== Rattus norvegicus Ubac2 (Ubiquitin-associated domain-containing protein 2) ==

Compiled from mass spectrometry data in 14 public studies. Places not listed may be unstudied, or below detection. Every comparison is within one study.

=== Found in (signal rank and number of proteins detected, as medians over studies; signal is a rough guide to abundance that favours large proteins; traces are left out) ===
  spermatocytes; no. 1200 of 4300 (1 study)
  spermatids; no. 1200 of 4200 (1 study)
  testis; no. 1500 of 5600 (1 study)
  Sertoli cells; no. 2000 of 4400 (1 study)
  spinal cord; no. 2700 of 7100 (1 study)
  kidney tubules; no. 3000 of 5900 (1 study)
  INS-1E cells; no. 4000 of 10000 (1 study)
  kidney; no. 3600 of 7300 (3 studies, 2900 to 4400)
  atrial cardiomyocytes; no. 2900 of 4400 (1 study)
  primitive heart tube; no. 3700 of 7100 (1 study)
  heart primordium; no. 4000 of 7200 (1 study)
  hippocampus; no. 4500 of 8500 (2 studies, 4100 to 5000)
  glomerulus; no. 4100 of 6200 (1 study)

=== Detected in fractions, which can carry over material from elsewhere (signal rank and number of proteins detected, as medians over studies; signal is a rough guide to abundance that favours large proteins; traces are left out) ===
  INS-1E cells, membranes; no. 2000 of 9300 (1 study)

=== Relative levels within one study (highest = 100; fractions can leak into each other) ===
  testis 100, kidney 36, lung 16
  tumor cell spheroids 100, angiotumoroids 38, microvascular fragment spheroids 23
  fractions of INS-1E cells: membranes 100, nucleus 41, whole 35

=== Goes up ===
  angiotumoroid (tumor cells plus microvascular fragments) vs microvascular fragment spheroid, in angiotumoroids of primary rat breast tumor cells co-cultured with adipose-derived microvascular fragments in low-attachment culture vs spheroids of rat adipose-derived microvascular fragments grown in low-attachment culture: 1.7x (n=4)
  Tbx18 transduction vs GFP transduction, in neonatal rat ventricular myocytes in culture: 1.3x (n=5)

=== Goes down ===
  3 days of differentiation vs undifferentiated myoblasts, in membrane-enriched fraction of rat L6 myoblast cell line differentiated into myotubes: 1.7x (n=3)
  7-day myotubes vs undifferentiated myoblasts, in membrane-enriched fraction of rat L6 myoblast cell line differentiated into myotubes: 2.6x (n=3)

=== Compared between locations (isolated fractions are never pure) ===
  membrane fraction vs total lysate, in Rattus norvegicus INS-1E cells: 2.3x higher (n=3)
  tubules vs glomeruli, after ex vivo perifusion, in Rattus norvegicus: 2.2x higher (n=3)
  testis vs kidney, in Rattus norvegicus: 2.8x higher (n=4)